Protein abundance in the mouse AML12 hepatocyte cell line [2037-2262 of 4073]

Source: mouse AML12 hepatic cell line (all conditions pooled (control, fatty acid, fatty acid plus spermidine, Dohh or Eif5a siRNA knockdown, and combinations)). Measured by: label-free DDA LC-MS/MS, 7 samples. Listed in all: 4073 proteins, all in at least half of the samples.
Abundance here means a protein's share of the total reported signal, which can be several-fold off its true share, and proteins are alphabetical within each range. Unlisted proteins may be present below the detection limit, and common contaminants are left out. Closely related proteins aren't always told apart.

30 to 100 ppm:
- Iron-sulfur clusters transporter ABCB7, mitochondrial (Abcb7) [Q61102]
- Acetyl-CoA acetyltransferase, cytosolic (Acat2) [Q8CAY6]
- Actin-related protein 10 (Actr10) [Q9QZB7]
- Aminoacylase-1 (Acy1) [Q99JW2]
- Acylphosphatase (Acyp1) [E9QJT5]
- Succinate-semialdehyde dehydrogenase, mitochondrial (Aldh5a1) [Q8BWF0]
- Anoctamin (Ano1) [A0A348BSL7]
- AP-1 complex subunit sigma-1A (Ap1s1) [P61967]
- MHD domain-containing protein (Ap3m1) [Q9DBU8]
- ADP-ribosylation factor-like protein 2 (Arl2) [Q9D0J4]
- Uncharacterized protein (Arl6ip1) [Q3TIC7]
- Activating signal cointegrator 1 complex subunit 3 (Ascc3) [E9PZJ8]
- ATP synthase F(0) complex subunit k, mitochondrial (Atp5mk) [Q78IK2]
- BRCA1-A complex subunit BRE (Babam2) [D3Z7P0]
- 2-oxoisovalerate dehydrogenase subunit beta, mitochondrial (Bckdhb) [Q6P3A8]
- Protein-serine/threonine kinase (Bckdk) [Q3UC13]
- MKIAA0187 protein (Bms1) [Q6ZQH0]
- BolA-like protein 1 (Bola1) [Q9D8S9]
- Lys-63-specific deubiquitinase BRCC36 (Brcc3) [P46737]
- Bystin (Bysl) [O54825]
- eIF5-mimic protein 1 (Bzw2) [Q91VK1]
- Caspase 6 (Casp6) [Q99M47]
- Calpastatin (Cast) [P51125]
- Vacuolar fusion protein CCZ1 homolog (Ccz1) [Q8C1Y8]
- Non-specific serine/threonine protein kinase (Cdc42bpb) [B2RQQ7]
- Cadherin-6 (Cdh6) [P97326]
- CDP-diacylglycerol--inositol 3-phosphatidyltransferase (Cdipt) [Q8VDP6]
- Protein kinase domain-containing protein (Cdk6) [Q3U4J9]
- Calcium homeostasis endoplasmic reticulum protein (Cherp) [A0A1D5RL92]
- Charged multivesicular body protein 2a (Chmp2a) [Q9DB34]
- Calcineurin B homologous protein 1 (Chp1) [P61022]
- Probable cytosolic iron-sulfur protein assembly protein CIAO1 (Ciao1) [Q99KN2]
- Cisd3 protein (Cisd3) [B3DFI8]
- CMP-N-acetylneuraminic acid synthase (Cmas) [A0A0R4J0B4]
- Cordon-bleu protein-like 1 (Cobll1) [Q3UMF0]
- COMM domain containing 2 (Commd2) [Q497T6]
- Complement component receptor 1-like protein (Cr1l) [Q64735]
- Protein cereblon (Crbn) [Q8C7D2]
- Crk-like protein (Crkl) [P47941]
- L-gulonate 3-dehydrogenase (Cryl1) [A7VMV2]
- Protein kinase domain-containing protein (Csnk2a2) [Q545V8]
- RNA polymerase-associated protein CTR9 homolog (Ctr9) [Q62018]
- D-2-hydroxyglutarate dehydrogenase, mitochondrial (D2hgdh) [E9QN44]
- Uncharacterized protein (Dctn4) [Q3TQY2]
- Density-regulated protein (Denr) [Q9CQJ6]
- DnaJ homolog subfamily A member 3, mitochondrial (Dnaja3) [Q99M87]
- DnaJ homolog subfamily C member 3 (Dnajc3) [Q91YW3]
- Dolichol-phosphate mannosyltransferase subunit 1 (Dpm1) [O70152]
- Dipeptidyl peptidase 9 (Dpp9) [Q8BVG4]
- Polycomb protein EED (Eed) [A0A5F8MPX8]
- EF-hand domain-containing protein D2 (Efhd2) [Q8C845]
- Translation initiation factor eIF2B subunit epsilon (Eif2b5) [Q8CHW4]
- Eukaryotic initiation factor 4A-II (Eif4a2) [P10630]
- Zinc phosphodiesterase ELAC protein 2 (Elac2) [Q80Y81]
- ER membrane protein complex subunit 2 (Emc2) [Q9CRD2]
- Ectonucleotide pyrophosphatase/phosphodiesterase family member 1 (Enpp1) [A0A0R4J1Q7]
- EPM2A-interacting protein 1 (Epm2aip1) [Q8VEH5]
- Endoplasmic reticulum aminopeptidase 1 (Erap1) [Q9EQH2]
- Enhancer trap locus 4 (Etl4) [E9QAU4]
- Exocyst complex component 1 (Exoc1) [Q6P1Y9]
- Exosome complex component RRP4 (Exosc2) [Q8VBV3]
- Exosome complex component RRP46 (Exosc5) [Q9CRA8]
- Ribosomal RNA-processing protein 43 (Exosc8) [Q571G2]
- Exosome complex component RRP45 (Exosc9) [B2RY30]
- Acyl-CoA (8-3)-desaturase (Fads1) [Q920L1]
- Protein FAM107B (Fam107b) [A0A2I3BR29]
- Protein Noxp20 (Fam114a1) [Q9D281]
- Protein FAM114A2 (Fam114a2) [Q8VE88]
- Protein FAM98A (Fam98a) [Q3TJZ6]
- Ferrochelatase, mitochondrial (Fech) [P22315]
- Protein farnesyltransferase subunit beta (Fntb) [Q8K2I1]
- Transcriptional repressor p66-beta (Gatad2b) [Q8VHR5]
- Glutamine amidotransferase-like class 1 domain-containing protein 1 (Gatd1) [Q8BFQ8]
- Lysophospholipase D GDPD1 (Gdpd1) [Q9CRY7]
- Gamma-glutamyl carboxylase (Ggcx) [B2RS80]
- Glutaredoxin-related protein 5, mitochondrial (Glrx5) [Q80Y14]
- Mannose-1-phosphate guanylyltransferase catalytic subunit beta (Gmppb) [Q8BTZ7]
- GMP reductase 2 (Gmpr2) [Q99L27]
- Guanine nucleotide-binding protein G(q) subunit alpha (Gnaq) [P21279]
- Guanine nucleotide-binding protein-like 3 (Gnl3) [Q3TK27]
- G-patch domain and KOW motifs-containing protein (Gpkow) [Q56A08]
- Glutathione S-transferase Mu 2 (Gstm2) [P15626]
- General transcription factor IIF subunit 1 (Gtf2f1) [Q3THK3]
- General transcription factor IIF subunit 2 (Gtf2f2) [Q8R0A0]
- Beta-globin (Hbbt1) [A8DUN2]
- 5'-deoxynucleotidase HDDC2 (Hddc2) [Q3SXD3]
- Uncharacterized protein (Heatr3) [Q3USC0]
- Probable E3 ubiquitin-protein ligase HERC4 (Herc4) [Q6PAV2]
- Beta-hexosaminidase subunit alpha (Hexa) [P29416]
- Heme oxygenase 2 (Hmox2) [O70252]
- Heat shock factor-binding protein 1 (Hsbp1) [Q9CQZ1]
- Hydroxysteroid dehydrogenase-like protein 2 (Hsdl2) [Q2TPA8]
- Heat shock 70 kDa protein 14 (Hspa14) [Q99M31]
- Inhibitor of kappaB kinase gamma (Ikbkg) [Q7TSS3]
- MICOS complex subunit Mic60 (Immt) [Q8CAQ8]
- Interferon regulatory factor 3 (Irf3) [P70671]
- Tyrosine-protein kinase (Jak1) [B1ASP2]
- Lysine-specific histone demethylase (Kdm1a) [A3KG93]
- Laminin subunit beta-2 (Lamb2) [Q61292]
- LanC-like protein 2 (Lancl2) [Q9JJK2]
- La-related protein 7 (Larp7) [Q05CL8]
- Leucine carboxyl methyltransferase 1 (Lcmt1) [A0A0U1RNF2]
- Legumain (Lgmn) [O89017]
- Leucine-rich repeat flightless-interacting protein 1 (Lrrfip1) [Q3UZ39]
- U6 snRNA-associated Sm-like protein LSm7 (Lsm7) [Q9CQQ8]
- Lysosomal alpha-mannosidase (Man2b1) [O09159]
- Alpha-mannosidase (Man2c1) [A0A1S6GWG9]
- Microtubule-associated protein 1S (Map1s) [Q8C052]
- MOB kinase activator 2 (Mob2) [A0A1B0GR18]
- Mitochondrial pyruvate carrier 2 (Mpc2) [Q9D023]
- Maestro heat-like repeat-containing protein family member 1 (Mroh1) [E0CZ22]
- Large ribosomal subunit protein uL15m (Mrpl15) [Q9CPR5]
- Uncharacterized protein (Mrpl19) [Q3URF5]
- Large ribosomal subunit protein uL22m (Mrpl22) [Q8BU88]
- Mitochondrial ribosomal protein L3 (Mrpl3) [Q91XB2]
- Large ribosomal subunit protein mL39 (Mrpl39) [Q9JKF7]
- Large ribosomal subunit protein uL4m (Mrpl4) [Q9DCU6]
- Large ribosomal subunit protein mL44 (Mrpl44) [Q9CY73]
- Large ribosomal subunit protein mL46 (Mrpl46) [Q9EQI8]
- Large ribosomal subunit protein mL53 (Mrpl53) [Q9D1H8]
- 28S ribosomal protein S18-2, mitochondrial (Mrps18b) [Q3TKB7]
- Small ribosomal subunit protein mS22 (Mrps22) [Q9CXW2]
- 28S ribosomal protein S35, mitochondrial (Mrps35) [A0A0R4J0L6]
- Ribosome-recycling factor, mitochondrial (Mrrf) [Q9D6S7]
- Metallothionein-1 (Mt1) [P02802]
- c-Myc-binding protein (Mycbp) [Q9EQS3]
- Alpha-galactosidase (Naga) [Q3U6T2]
- Condensin complex subunit 1 (Ncapd2) [Q8K2Z4]
- Non-SMC condensin I complex, subunit G (Ncapg) [E9PWG6]
- Nuclear cap-binding protein subunit 2 (Ncbp2) [A0A1S6GWH8]
- NADH dehydrogenase [ubiquinone] 1 beta subcomplex subunit 9 (Ndufb9) [Q9CQJ8]
- NADH dehydrogenase [ubiquinone] flavoprotein 2, mitochondrial (Ndufv2) [Q9D6J6]
- Neudesin (Nenf) [Q9CQ45]
- NFU1 iron-sulfur cluster scaffold homolog, mitochondrial (Nfu1) [A0A0N4SUH8]
- MKI67 FHA domain-interacting nucleolar phosphoprotein (Nifk) [Q91VE6]
- Polynucleotide 5'-hydroxyl-kinase NOL9 (Nol9) [Q3TZX8]
- Neuroplastin (Nptn) [P97300]
- NAD(P)-dependent steroid dehydrogenase-like protein (Nsdhl) [Q3US15]
- FMR1-interacting protein NUFIP2 (Nufip2) [Q5F2E7]
- Procollagen-proline 4-dioxygenase (P4ha2) [Q5SX75]
- Uncharacterized protein (Pacsin3) [Q543N7]
- Protein mono-ADP-ribosyltransferase PARP3 (Parp3) [Q3ULW8]
- Phosducin-like protein 3 (Pdcl3) [Q8BVF2]
- Membrane-associated progesterone receptor component 2 (Pgrmc2) [Q80UU9]
- Pleckstrin homology-like domain family B member 2 (Phldb2) [Q8K1N2]
- Phospholipid scramblase (Plscr3) [Q5F283]
- Peptide-O-fucosyltransferase (Pofut2) [B2RV73]
- DNA-directed RNA polymerase II subunit RPB3 (Polr2c) [P97760]
- DNA-directed RNA polymerases I, II, and III subunit RPABC3 (Polr2h) [Q923G2]
- Serum paraoxonase/arylesterase 2 (Pon2) [Q62086]
- Peptidyl-prolyl cis-trans isomerase G (Ppig) [A2AR02]
- Protein phosphatase 1 regulatory subunit 14B (Ppp1r14b) [A0A494B9R1]
- Nuclear inhibitor of protein phosphatase 1 (Ppp1r8) [Q8R3G1]
- Serine/threonine-protein phosphatase 4 regulatory subunit 2 (Ppp4r2) [A0A0R4J0U2]
- Palmitoyl-protein hydrolase 1 (Ppt1) [Q8VBX5]
- Lysosomal thioesterase PPT2 (Ppt2) [O35448]
- Peptidylprolyl isomerase domain and WD repeat-containing protein 1 (Ppwd1) [Q8CEC6]
- Protein kinase C iota type (Prkci) [Q5DTK3]
- Prpsap2 protein (Prpsap2) [Q5SWZ0]
- Proteasome assembly chaperone 1 (Psmg1) [Q9JK23]
- Prostaglandin reductase 2 (Ptgr2) [Q8VDQ1]
- Ptms protein (Ptms) [Q66JR8]
- Protein-tyrosine-phosphatase (Ptprk) [A0A1W2P7Y1]
- PUM-HD domain-containing protein (Pum1) [Q3UR00]
- Pseudouridylate synthase 7 homolog (Pus7) [Q91VU7]
- Partner of Y14 and mago (Pym1) [Q8CHP5]
- Glutamine-rich protein 1 (Qrich1) [G3X8R5]
- Ras-related protein Rab-21 (Rab21) [Q6A0C7]
- Ras-related protein Rab-34 (Rab34) [Q0PD20]
- Receptor expression-enhancing protein (Reep5) [G3X8R0]
- AAA domain-containing protein (Rfc2) [Q9D0K3]
- Replication protein A subunit (Rpa1) [Q3U8B3]
- RNA polymerase II-associated protein 3 (Rpap3) [Q9D706]
- Ribosome production factor 2 homolog (Rpf2) [Q9JJ80]
- Regulation of nuclear pre-mRNA domain-containing protein 1B (Rprd1b) [Q9CSU0]
- Ras-related GTP-binding protein C (Rragc) [Q99K70]
- Ribonucleoside-diphosphate reductase large subunit (Rrm1) [P07742]
- Ribosome biogenesis regulatory protein (Rrs1) [Q80U76]
- Ras suppressor protein 1 (Rsu1) [Q01730]
- RWD domain-containing protein 1 (Rwdd1) [Q9CQK7]
- Scaffold attachment factor B2 (Safb2) [Q80YR5]
- Secretory carrier-associated membrane protein (Scamp2) [Q3TAL2]
- Nucleoporin SEH1 (Seh1l) [Q8R2U0]
- Septin-10 (Septin10) [A0A1W2P6J7]
- Septin-6 (Septin6) [Q9R1T4]
- Actin-histidine N-methyltransferase (Setd3) [Q91WC0]
- Endophilin-B2 (Sh3glb2) [Q8R3V5]
- SAFB-like transcription modulator (Sltm) [Q8CH25]
- Small acidic protein (Smap) [Q9R0P4]
- SWI/SNF-related matrix-associated actin-dependent regulator of chromatin subfamily B member 1 (Smarcb1) [Q3UDA4]
- Structural maintenance of chromosomes protein (Smc2) [Q3ULS2]
- Sphingomyelin phosphodiesterase 3 (Smpd3) [Q9JJY3]
- Sm protein F (Snrpf) [Q6NZQ3]
- Spartin (Spart) [Q8R1X6]
- Microsomal signal peptidase 12 kDa subunit (Spcs1) [A0A2I3BRW0]
- Signal peptidase complex subunit 3 (Spcs3) [Q6ZWQ7]
- Cytospin-B (Specc1) [Q5SXY1]
- Serine palmitoyltransferase 1 (Sptlc1) [O35704]
- Protein kinase domain-containing protein (Srpk1) [Q3UB06]
- Cohesin subunit SA-2 (Stag2) [A2AFF6]
- Sulfotransferase 1C2 (Sult1c2) [Q9D939]
- F-box-like/WD repeat-containing protein TBL1X (Tbl1x) [Q9QXE7]
- Tuftelin-interacting protein 11 (Tfip11) [Q3TTV6]
- THO complex subunit 3 (Thoc3) [Q8VE80]
- Thiamine-triphosphatase (Thtpa) [Q8JZL3]
- Calcium load-activated calcium channel (Tmco1) [A0A0A6YVS2]
- Transmembrane protein 106B (Tmem106b) [Q80X71]
- Transmembrane protein 214 (Tmem214) [Q8BM55]
- Translocator protein (Tspo) [P50637]
- TPR_REGION domain-containing protein (Ttc1) [Q3TDF3]
- Tetratricopeptide repeat protein 38 (Ttc38) [A3KMP2]
- UBX domain-containing protein 4 (Ubxn4) [A0A0R4J078]
- Ubiquitin carboxyl-terminal hydrolase 3 (Usp3) [Q91W36]
- U3 small nucleolar RNA-associated protein 15 homolog (Utp15) [Q3TN42]
- U3 small nucleolar RNA-associated protein 4 homolog (Utp4) [Q8R2N2]
- Protein VAC14 homolog (Vac14) [Q80WQ2]
- Ubiquitinyl hydrolase 1 (Vcpip1) [Q80T83]
- Vacuolar protein sorting-associated protein VTA1 homolog (Vta1) [Q9CR26]
- WD repeat-containing protein 3 (Wdr3) [Q8BHB4]
- WD repeat domain 36 (Wdr36) [Q3TAQ9]
- Tyrosine-protein kinase (Yes1) [Q3TJI7]
- Protein YIPF5 (Yipf5) [Q9EQQ2]
- Zinc-regulated GTPase metalloprotein activator 1 (Zng1) [Q8VEH6]
- Zinc finger Ran-binding domain-containing protein 2 (Zranb2) [B2RRT9]

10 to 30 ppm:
- Hook homolog 3 (Drosophila) (Hook3) [Q5BKS5]
- Kinesin-like protein (Kif2a) [E0CZ72]